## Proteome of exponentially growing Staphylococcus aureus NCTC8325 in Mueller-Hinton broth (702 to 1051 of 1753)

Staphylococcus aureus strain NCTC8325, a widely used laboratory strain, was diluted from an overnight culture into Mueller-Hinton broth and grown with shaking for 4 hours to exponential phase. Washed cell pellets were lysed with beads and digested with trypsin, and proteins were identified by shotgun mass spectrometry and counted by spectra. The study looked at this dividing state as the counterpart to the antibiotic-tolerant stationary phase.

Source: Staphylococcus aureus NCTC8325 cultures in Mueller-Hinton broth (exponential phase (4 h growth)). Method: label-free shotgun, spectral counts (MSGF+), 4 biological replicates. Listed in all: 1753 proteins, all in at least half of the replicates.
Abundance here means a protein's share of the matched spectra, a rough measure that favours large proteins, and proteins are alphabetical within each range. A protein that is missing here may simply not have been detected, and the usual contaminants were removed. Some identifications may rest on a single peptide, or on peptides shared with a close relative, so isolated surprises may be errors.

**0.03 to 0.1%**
engB (Probable GTP-binding protein EngB) [Q2FXQ8]; esaA (Type VII secretion system accessory factor EsaA) [Q2G188]; kdpD (Sensor histidine kinase KdpD) [Q2FWH7]; lexA (LexA repressor) [Q2FYU1]; mcsB (Protein-arginine kinase) [Q2G0P6]; msrR (Regulatory protein MsrR) [Q7BHL7]; murI (Glutamate racemase) [Q2FZC6]; nfrA (NADPH-dependent oxidoreductase) [Q2G0Z5]; purM (Phosphoribosylformylglycinamidine cyclo-ligase) [Q2FZI8]; queF (NADPH-dependent 7-cyano-7-deazaguanine reductase) [Q2G081]; rpsU (Small ribosomal subunit protein bS21) [Q2FXZ7]; rsmA (Ribosomal RNA small subunit methyltransferase A) [Q2G0T0]; saeS (Histidine protein kinase SaeS) [Q2G2U1]; SAOUHSC_00792 (Epimerase family protein SAOUHSC_00792) [Q2G035]; SAOUHSC_01815 (UPF0173 metal-dependent hydrolase SAOUHSC_01815) [Q2FXM0]; SAOUHSC_02465 (Uncharacterized hydrolase SAOUHSC_02465) [Q2FW52].
sfnaD (D-ornithine--citrate ligase) [Q2FW70]; srtA (Sortase A) [Q2FV99]; tagH (Teichoic acids export ATP-binding protein TagH) [Q2G2L1]; tmk (Thymidylate kinase) [Q2G230]; walK (Sensor protein kinase WalK) [Q2G2U4]; xseA (Exodeoxyribonuclease 7 large subunit) [Q2FY46]; YP_498776.1 (hypothetical protein SAOUHSC_00179); YP_499041.1 (hypothetical protein SAOUHSC_00462); YP_499122.1 (hypothetical protein SAOUHSC_00550); YP_499211.1 (iron compound ABC transporter ATP-binding protein); YP_499214.1 (dihydroxyacetone kinase subunit DhaK); YP_499315.1 (hypothetical protein SAOUHSC_00756); YP_499570.1 (hypothetical protein SAOUHSC_01021); YP_499719.1 (hypothetical protein SAOUHSC_01180); YP_499993.1 (hypothetical protein SAOUHSC_01475); YP_500005.1 (ubiquinone/menaquinone biosynthesis methyltransferase).
YP_500109.1 (hypothetical protein SAOUHSC_01594); YP_500132.1 (geranyltranstransferase); YP_500211.1 (hypothetical protein SAOUHSC_01701); YP_500304.1 (alkaline phosphatase synthesis transcriptional regulatory protein); YP_500598.1 (hypothetical protein SAOUHSC_02106); YP_500727.1 (succinyl-diaminopimelate desuccinylase); YP_501056.1 (hypothetical protein SAOUHSC_02594); YP_501348.1 (hypothetical protein SAOUHSC_02895); YP_501352.1 (hypothetical protein SAOUHSC_02899).

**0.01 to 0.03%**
acpS (Holo-[acyl-carrier-protein] synthase); araB (Ribulokinase); aroB (3-dehydroquinate synthase); cntA (Metal-staphylopine-binding protein CntA); coaW (Type II pantothenate kinase); crtN (4,4'-diapophytoene desaturase (4,4'-diaponeurosporene-forming)); crtP (4,4'-diaponeurosporene oxygenase); ctsR (Transcriptional regulator CtsR); cvfC (Conserved virulence factor C); dabA (Probable inorganic carbon transporter subunit DabA); dapA (4-hydroxy-tetrahydrodipicolinate synthase); dapB (4-hydroxy-tetrahydrodipicolinate reductase); dapH (2,3,4,5-tetrahydropyridine-2,6-dicarboxylate N-acetyltransferase).
dltC (D-alanyl carrier protein); dtd (D-aminoacyl-tRNA deacylase); emp (Extracellular matrix protein-binding protein emp); essG (Type VII secretion system protein EsaG); fbp (Fructose-1,6-bisphosphatase class 3); fmtA (Teichoic acid D-alanine hydrolase); hisC (Histidinol-phosphate aminotransferase); hslV (ATP-dependent protease subunit HslV); hssS (Heme sensor protein HssS); hutH (Histidine ammonia-lyase); icaR (Biofilm operon icaADBC HTH-type negative transcriptional regulator IcaR); ilvC (Ketol-acid reductoisomerase (NADP(+))); kdpC (Potassium-transporting ATPase KdpC subunit).
kdpE (Transcriptional regulatory protein KdpE); ldh1 (L-lactate dehydrogenase 1); lytM (Glycyl-glycine endopeptidase LytM); mazF (Endoribonuclease MazF); mcsA (Protein-arginine kinase activator protein); mecA (Adapter protein MecA); menD (2-succinyl-5-enolpyruvyl-6-hydroxy-3-cyclohexene-1-carboxylate synthase); metE (5-methyltetrahydropteroyltriglutamate--homocysteine methyltransferase); metN2 (Methionine import ATP-binding protein MetN 2); mgt (Monofunctional glycosyltransferase); mnmE (tRNA modification GTPase MnmE); moaC (Cyclic pyranopterin monophosphate synthase); mobA (Probable molybdenum cofactor guanylyltransferase).
msrA1 (Peptide methionine sulfoxide reductase MsrA 1); mtnN (5'-methylthioadenosine/S-adenosylhomocysteine nucleosidase); mutS (DNA mismatch repair protein MutS); nagB (Glucosamine-6-phosphate deaminase); nikA (Nickel-binding protein NikA); nrdR (Transcriptional repressor NrdR); nusB (Transcription antitermination protein NusB); pdxT (Pyridoxal 5'-phosphate synthase subunit PdxT); potA (Spermidine/putrescine import ATP-binding protein PotA); prmA (Ribosomal protein L11 methyltransferase); pstS (Phosphate-binding protein PstS); ptpA (Low molecular weight protein-tyrosine-phosphatase PtpA); purQ (Phosphoribosylformylglycinamidine synthase subunit PurQ).
qoxB (Probable quinol oxidase subunit 1); recG (ATP-dependent DNA helicase RecG); recR (Recombination protein RecR); recX (Regulatory protein RecX); rimM (Ribosome maturation factor RimM); rimP (Ribosome maturation factor RimP); rlmH (Ribosomal RNA large subunit methyltransferase H); rnc (Ribonuclease 3); rnmV (Ribonuclease M5); rnz (Ribonuclease Z); ruvA (Holliday junction branch migration complex subunit RuvA); ruvB (Holliday junction branch migration complex subunit RuvB); saeR (Response regulator SaeR).
SAOUHSC_00671 (Probable autolysin SsaALP); SAOUHSC_00736 (Putative lipid kinase SAOUHSC_00736); SAOUHSC_00787 (Nucleotide-binding protein SAOUHSC_00787); SAOUHSC_01206 (UPF0122 protein SAOUHSC_01206); SAOUHSC_01436 (Bacilliredoxin SAOUHSC_01436); SAOUHSC_01859 (UPF0354 protein SAOUHSC_01859); SAOUHSC_02131 (UPF0316 protein SAOUHSC_02131); SAOUHSC_02373 (L-aspartate--L-methionine ligase); SAOUHSC_02789 (Uncharacterized lipoprotein SAOUHSC_02789); SAOUHSC_03022 (UPF0312 protein SAOUHSC_03022); sasF (Surface protein F); sbcD (Nuclease SbcCD subunit D); sepF (Cell division protein SepF).
smpB (SsrA-binding protein); sraP (Serine-rich adhesin for platelets); tarD (Glycerol-3-phosphate cytidylyltransferase); tcaA (Membrane-associated protein TcaA); thiI (Probable tRNA sulfurtransferase); trhO (tRNA uridine(34) hydroxylase); trmD (tRNA (guanine-N(1)-)-methyltransferase); tsaD (tRNA N6-adenosine threonylcarbamoyltransferase); ureG (Urease accessory protein UreG); YP_498628.1 (hypothetical protein SAOUHSC_00022); YP_498636.1 (hypothetical protein SAOUHSC_00030); YP_498645.1 (hypothetical protein SAOUHSC_00039); YP_498662.1 (hypothetical protein SAOUHSC_00057).
YP_498720.1 (UDP-N-acetylglucosamine 2-epimerase); YP_498729.1 (UDP-N-acetylglucosamine 2-epimerase); YP_498762.1 (hypothetical protein SAOUHSC_00164); YP_498772.1 (multiple sugar-binding transport ATP-binding protein); YP_498773.1 (extracellular solute-binding protein); YP_498792.1 (acetyl-CoA acetyltransferase); YP_498795.1 (hypothetical protein SAOUHSC_00198); YP_498797.1 (hypothetical protein SAOUHSC_00200); YP_498801.1 (globin domain-containing protein); YP_498806.1 (hypothetical protein SAOUHSC_00211); YP_498875.1 (5'-nucleotidase); YP_498877.1 (hypothetical protein SAOUHSC_00285); YP_498878.1 (ABC transporter ATP-binding protein).
YP_498895.2 (hypothetical protein SAOUHSC_00305); YP_498898.1 (hypothetical protein SAOUHSC_00308); YP_498909.1 (hypothetical protein SAOUHSC_00319); YP_498927.1 (hypothetical protein SAOUHSC_00337); YP_498933.1 (hypothetical protein SAOUHSC_00344); YP_498938.1 (bacteriophage L54a single-stranded DNA binding protein); YP_498949.1 (phosphoglycerate mutase family protein); YP_498959.1 (hypothetical protein SAOUHSC_00370); YP_498985.1 (restriction modification system specificity subunit); YP_498992.1 (hypothetical protein SAOUHSC_00406); YP_499003.1 (hypothetical protein SAOUHSC_00417); YP_499012.1 (hypothetical protein SAOUHSC_00428); YP_499047.1 (hypothetical protein SAOUHSC_00468).
YP_499057.1 (hypothetical protein SAOUHSC_00480); YP_499066.1 (dihydropteroate synthase); YP_499068.1 (2-amino-4-hydroxy-6-hydroxymethyldihydropteridine pyrophosphokinase); YP_499081.1 (hypothetical protein SAOUHSC_00508); YP_499083.1 (serine acetyltransferase); YP_499087.1 (hypothetical protein SAOUHSC_00514); YP_499111.1 (hypothetical protein SAOUHSC_00539); YP_499120.1 (hypothetical protein SAOUHSC_00548); YP_499126.2 (SIS domain-containing protein); YP_499130.1 (acetyl-CoA acetyltransferase); YP_499144.1 (mevalonate kinase); YP_499145.1 (mevalonate diphosphate decarboxylase); YP_499146.1 (phosphomevalonate kinase).
YP_499168.1 (hypothetical protein SAOUHSC_00605); YP_499169.1 (hypothetical protein SAOUHSC_00606); YP_499198.1 (hypothetical protein SAOUHSC_00638); YP_499207.1 (hypothetical protein SAOUHSC_00647); YP_499219.1 (hypothetical protein SAOUHSC_00661); YP_499238.1 (hypothetical protein SAOUHSC_00679); YP_499247.1 (hypothetical protein SAOUHSC_00688); YP_499266.1 (fructose 1-phosphate kinase); YP_499285.1 (hypothetical protein SAOUHSC_00726); YP_499291.1 (ABC transporter); YP_499328.1 (peptide chain release factor 2); YP_499333.1 (excinuclease ABC subunit B, partial); YP_499350.1 (glycolytic operon regulator).
YP_499375.1 (hypothetical protein SAOUHSC_00820); YP_499387.1 (hypothetical protein SAOUHSC_00833); YP_499392.1 (hypothetical protein SAOUHSC_00838); YP_499398.1 (hypothetical protein SAOUHSC_00844); YP_499404.1 (hypothetical protein SAOUHSC_00850); YP_499413.1 (5-nucleotidase family protein); YP_499417.1 (hypothetical protein SAOUHSC_00864); YP_499419.1 (D-isomer specific 2-hydroxyacid dehydrogenase NAD binding domain-containing protein); YP_499426.1 (hypothetical protein SAOUHSC_00873); YP_499445.1 (hypothetical protein SAOUHSC_00892); YP_499463.1 (hypothetical protein SAOUHSC_00910); YP_499495.1 (GTP pyrophosphokinase); YP_499496.1 (inorganic polyphosphate/ATP-NAD kinase).
YP_499525.1 (hypothetical protein SAOUHSC_00972); YP_499535.1 (hypothetical protein SAOUHSC_00982); YP_499561.1 (phosphoribosylformylglycinamidine synthase PurS); YP_499575.1 (hypothetical protein SAOUHSC_01026); YP_499579.1 (hypothetical protein SAOUHSC_01030); YP_499582.1 (hypothetical protein SAOUHSC_01034); YP_499620.1 (hypothetical protein SAOUHSC_01074); YP_499636.1 (hypothetical protein SAOUHSC_01091); YP_499654.1 (fibrinogen-binding protein-like protein); YP_499679.1 (hypothetical protein SAOUHSC_01137); YP_499713.1 (hypothetical protein SAOUHSC_01174); YP_499721.1 (peptide deformylase); YP_499723.1 (sun protein).
YP_499727.2 (hypothetical protein SAOUHSC_01188); YP_499728.1 (ribulose-phosphate 3-epimerase); YP_499731.1 (hypothetical protein SAOUHSC_01192); YP_499770.1 (undecaprenyl pyrophosphate synthase); YP_499777.1 (hypothetical protein SAOUHSC_01244); YP_499787.1 (hypothetical protein SAOUHSC_01254); YP_499792.1 (hypothetical protein SAOUHSC_01259); YP_499800.1 (2-oxoglutarate ferredoxin oxidoreductase subunit beta); YP_499801.1 (hypothetical protein SAOUHSC_01268); YP_499807.1 (glycerol uptake operon antiterminator regulatory protein); YP_499811.1 (hydrolase alpha/beta fold domain-containing protein); YP_499814.1 (glutathione peroxidase); YP_499815.1 (hypothetical protein SAOUHSC_01283).
YP_499816.1 (hypothetical protein SAOUHSC_01284); YP_499854.1 (hypothetical protein SAOUHSC_01324); YP_499858.1 (50S ribosomal protein L33); YP_499874.1 (glycine betaine transporter); YP_499889.1 (4-oxalocrotonate tautomerase); YP_499939.1 (hypothetical protein SAOUHSC_01412); YP_499941.2 (hypothetical protein SAOUHSC_01414); YP_499951.1 (hypothetical protein SAOUHSC_01425); YP_499974.1 (hypothetical protein SAOUHSC_01454); YP_499978.1 (hypothetical protein SAOUHSC_01459); YP_499991.1 (bifunctional biotin operon repressor/biotin--[acetyl-CoA-carboxylase] synthetase BirA); YP_499992.2 (tRNA CCA-pyrophosphorylase); YP_499998.1 (hypothetical protein SAOUHSC_01480).
YP_500004.1 (heptaprenyl diphosphate syntase component II); YP_500017.1 (hypothetical protein SAOUHSC_01499); YP_500030.1 (hypothetical protein SAOUHSC_01514); YP_500092.1 (exonuclease family protein); YP_500096.1 (phi PVL ORF 30-like protein); YP_500099.1 (hypothetical protein SAOUHSC_01584); YP_500106.1 (integrase/recombinase XerD); YP_500107.1 (transcriptional regulator Fur); YP_500108.1 (NUDIX domain-containing protein); YP_500129.1 (dihydrolipoamide dehydrogenase); YP_500138.1 (acetyl-CoA carboxylase biotin carboxyl carrier protein); YP_500141.1 (hypothetical protein SAOUHSC_01627); YP_500156.1 (hypothetical protein SAOUHSC_01644).
YP_500157.1 (hypothetical protein SAOUHSC_01645); YP_500174.1 (DNA primase); YP_500176.1 (CBS domain-containing protein); YP_500208.1 (hypothetical protein SAOUHSC_01698); YP_500219.1 (acetyl-CoA carboxylase biotin carboxylase); YP_500220.1 (acetyl-CoA carboxylase biotin carboxyl carrier protein); YP_500221.1 (hypothetical protein SAOUHSC_01711); YP_500225.1 (hypothetical protein SAOUHSC_01716); YP_500226.1 (hypothetical protein SAOUHSC_01717); YP_500232.1 (hypothetical protein SAOUHSC_01723); YP_500251.1 (hypothetical protein SAOUHSC_01744); YP_500253.1 (preprotein translocase subunit YajC); YP_500300.1 (formamidopyrimidine-DNA glycosylase).
YP_500303.1 (histidine kinase); YP_500307.1 (hypothetical protein SAOUHSC_01802); YP_500317.1 (hypothetical protein SAOUHSC_01812); YP_500326.1 (hypothetical protein SAOUHSC_01821); YP_500333.1 (GAF domain-containing protein); YP_500338.1 (hypothetical protein SAOUHSC_01832); YP_500341.1 (hypothetical protein SAOUHSC_01835); YP_500342.1 (hypothetical protein SAOUHSC_01836); YP_500343.1 (1-acyl-sn-glycerol-3-phosphate acyltransferase domain-containing protein); YP_500364.1 (hypothetical protein SAOUHSC_01860); YP_500373.1 (ribosomal small subunit pseudouridine synthase A); YP_500377.1 (hypothetical protein SAOUHSC_01874); YP_500389.1 (riboflavin biosynthesis protein).
YP_500392.1 (hypothetical protein SAOUHSC_01890); YP_500420.1 (hypothetical protein SAOUHSC_01919); YP_500433.1 (type I restriction-modification system subunit S); YP_500456.1 (hypothetical protein SAOUHSC_01957); YP_500457.1 (hypothetical protein SAOUHSC_01958); YP_500465.1 (ABC transporter ATP-binding protein); YP_500476.1 (hypothetical protein SAOUHSC_01979); YP_500485.1 (hypothetical protein SAOUHSC_01988); YP_500495.1 (hypothetical protein SAOUHSC_01998); YP_500506.1 (hypothetical protein SAOUHSC_02009); YP_500511.1 (hypothetical protein SAOUHSC_02014); YP_500579.1 (hypothetical protein SAOUHSC_02087); YP_500583.1 (hypothetical protein SAOUHSC_02091).
YP_500590.1 (histidine kinase); YP_500616.1 (hypothetical protein SAOUHSC_02125); YP_500629.1 (pyrazinamidase/nicotinamidase); YP_500635.1 (hypothetical protein SAOUHSC_02145); YP_500636.1 (hypothetical protein SAOUHSC_02146); YP_500637.1 (hypothetical protein SAOUHSC_02147); YP_500740.1 (hypothetical protein SAOUHSC_02258); YP_500748.1 (fructokinase); YP_500760.1 (hypothetical protein SAOUHSC_02279); YP_500787.1 (hypothetical protein SAOUHSC_02308); YP_500790.1 (potassium-transporting ATPase subunit B); YP_500802.1 (cardiolipin synthetase); YP_500833.1 (hypothetical protein SAOUHSC_02357).
YP_500836.1 (thymidine kinase); YP_500846.1 (hypothetical protein SAOUHSC_02370); YP_500849.1 (hypothetical protein SAOUHSC_02372); YP_500880.1 (hypothetical protein SAOUHSC_02404); YP_500882.1 (hypothetical protein SAOUHSC_02406); YP_500935.1 (alpha-acetolactate decarboxylase); YP_500984.1 (hypothetical protein SAOUHSC_02519); YP_500993.1 (hypothetical protein SAOUHSC_02529); YP_501002.1 (molybdopterin converting factor subunit 1); YP_501007.1 (molybdopterin precursor biosynthesis MoaB); YP_501013.1 (hypothetical protein SAOUHSC_02551); YP_501015.1 (hypothetical protein SAOUHSC_02553); YP_501041.1 (N-acetylmuramoyl-L-alanine amidase).
YP_501061.1 (hypothetical protein SAOUHSC_02600); YP_501065.1 (hypothetical protein SAOUHSC_02604); YP_501076.1 (aldose 1-epimerase); YP_501080.1 (hypothetical protein SAOUHSC_02619); YP_501088.1 (hypothetical protein SAOUHSC_02627); YP_501111.1 (hypothetical protein SAOUHSC_02649); YP_501114.1 (hypothetical protein SAOUHSC_02652); YP_501127.1 (hypothetical protein SAOUHSC_02665); YP_501151.1 (hypothetical protein SAOUHSC_02689); YP_501156.1 (hypothetical protein SAOUHSC_02694); YP_501175.1 (hypothetical protein SAOUHSC_02713); YP_501178.1 (dethiobiotin synthase); YP_501190.1 (hypothetical protein SAOUHSC_02727).
YP_501200.1 (2-dehydropantoate 2-reductase); YP_501203.1 (amino acid transporter); YP_501208.1 (hypothetical protein SAOUHSC_02747); YP_501239.1 (hypothetical protein SAOUHSC_02779); YP_501251.1 (pyrophosphohydrolase); YP_501266.1 (gluconate kinase); YP_501268.1 (hypothetical protein SAOUHSC_02810); YP_501278.1 (hypothetical protein SAOUHSC_02820); YP_501286.1 (hypothetical protein SAOUHSC_02827); YP_501287.1 (hypothetical protein SAOUHSC_02828); YP_501297.1 (L-serine dehydratase, iron-sulfur-dependent subunit alpha); YP_501330.1 (D-lactate dehydrogenase); YP_501362.1 (dihydroorotate dehydrogenase 2).
YP_501363.1 (hypothetical protein SAOUHSC_02910); YP_501368.1 (hypothetical protein SAOUHSC_02915); YP_501388.1 (hypothetical protein SAOUHSC_02935); YP_501413.1 (tributyrin esterase); YP_501426.1 (PTS system fructose-specific transporter subunit IIABC); YP_501427.1 (mannose-6-phosphate isomerase); YP_501430.1 (hypothetical protein SAOUHSC_02980); YP_501482.1 (hypothetical protein SAOUHSC_03034); YP_501491.1 (cold shock protein); YP_501496.1 (16S rRNA methyltransferase GidB).